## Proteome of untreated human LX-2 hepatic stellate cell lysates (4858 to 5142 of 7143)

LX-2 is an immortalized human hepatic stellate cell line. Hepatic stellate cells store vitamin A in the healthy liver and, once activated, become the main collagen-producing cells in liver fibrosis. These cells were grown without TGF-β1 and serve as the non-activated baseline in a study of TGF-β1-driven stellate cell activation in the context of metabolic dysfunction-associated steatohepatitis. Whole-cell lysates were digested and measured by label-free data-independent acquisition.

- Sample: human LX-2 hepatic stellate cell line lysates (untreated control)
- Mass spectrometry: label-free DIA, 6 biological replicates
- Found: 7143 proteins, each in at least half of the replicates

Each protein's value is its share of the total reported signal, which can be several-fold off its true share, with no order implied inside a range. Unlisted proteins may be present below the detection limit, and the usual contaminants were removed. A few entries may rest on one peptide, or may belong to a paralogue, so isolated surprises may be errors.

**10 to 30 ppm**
ABI3BP; ACBD5; ACTR3B; ADAMTS4; AFG2B; AGPAT1; AHDC1; AKAP10; AKAP11.
AKR1C1; AKT1S1; ALG10; ANKH; ANKMY2; ANKRD40; ANKZF1; ARF3; ARHGAP12.
ARHGEF17; ARID1B; ARMCX2; ARVCF; ATRN; BECN1; BLOC1S5; BORCS5; BPTF.
BRAP; BUB1; BUD13; C6orf47; C8orf33; CAPRIN2; CASKIN2; CAV2; CCDC97.
CCDC9B; CCNB2; CCND1; CCNT1; CD55; CDK16; CDK5RAP2; CDKN2AIP; CEP131.
CEP41; CERS6; CFAP36; CHAC2; CHAMP1; CISD3; CLEC11A; CLIC6; CLSPN.
CLSTN1; CNOT6; COA6; COX18; CPNE8; CYLD; D2HGDH; DDB2; DDHD1.
DDX52; DGKQ; DIMT1; DNAJC1; DNAJC5; DSG2; DTL; DTX3; ELOA.
EPHX2; EPN2; ERCC1; ETNK1; F3; FAM169A; FAM177A1; FAM76A; FBXL12.
FIG4; FNBP4; FOCAD; FTSJ3; GADD45GIP1; GALNT1; GAR1; GAS6; GATA4.
GCSH; GEMIN7; GPN3; GPR108; GRK6; GSKIP; GTF2H2/GTF2H2C; GTF3C2; GTPBP6.
HAUS5; HDDC3; HEG1; HERC2; HIGD2A; HMCES; HOOK2; HRAS; HUS1.
IFT27; ING4; INTS2; IPO13; ISCA2; KCT2; KDM2A; KDM5C; KIF4B.
KIF7; KIF9; KNL1; KNOP1; LENG1; LGALSL; LGMN; LIMK1; LIX1L.
LRCH4; LZTR1; MAN1B1; MAP3K3; MAPT; MARK3; MED12; MEF2D; METTL13.
METTL9; MGMT; MICU1; MITD1; MLLT11; MON1B; MPC1; MRM3; MRTFA.
MT-ND4; MTA3; MTFP1; MTMR3; MYO10; NANP; NARF; NBAS; NDFIP1.
NDUFA6; NDUFB1; NDUFB7; NEO1; NEXN; NME6; NOA1; NOL11; NTAN1.
NUDT19; NUDT2; ORC6; PARP9; PDE4DIP; PHACTR2; PHF10; PHRF1; PIK3R1.
PKIG; PLCD1; PLEKHF1; POLG; POLR2M; PPP1R11; PPP6R2; PRKD1; PTEN.
PTPRM; PUM2; PXMP2; RAB28; RAD51; RAP2C; RAPGEF1; RAPGEF6; RBM28.
RBM7; RBMS1; RCOR1; RDH13; REL; REPIN1; RILPL1; RIPK2; RNF34.
RPRD2; RPUSD2; RSL1D1; SAFB2; SAV1; SCARB1; SERINC3; SERPINB7; SETD1A.
SFXN2; SKA2; SLC12A7; SLC27A1; SLC30A9; SLC38A10; SLC39A6; SLC6A6; SLFN5.
SMNDC1; SMYD2; SNX33; SNX8; SOWAHC; SPEN; STARD3; STK38L; STX16.
SUFU; SUGP2; SUPT7L; SYNJ1; TAF7; TANC1; TANK; TATDN1; TBC1D22A.
TBCEL; TCEAL4; THADA; THOC5; THUMPD3; TIMM10; TIMM10B; TIMM29; TMBIM6.
TMEM209; TMEM87A; TNFAIP3; TNRC6A; TNRC6B; TOP3A; TPPP; TRAM1; TRAPPC11.
TRAPPC8; TRIM14; TRMT11; TRMT2A; TRMT2B; TSC1; TSSC4; TTC33; TTC5.
TTC7B; TTF2; TUSC3; TXNRD2; UBAC1; UBAP1; UCK1; UFSP2; UPF3B.
UXS1; VPS37A; VPS37C; VRK2; WDR4; WDR54; WDR76; WDTC1; WIPI1.
WNK4; YIPF6; ZBTB7A; ZNF346; ZNF682/ZNF470/ZNF100/…; ZNHIT3.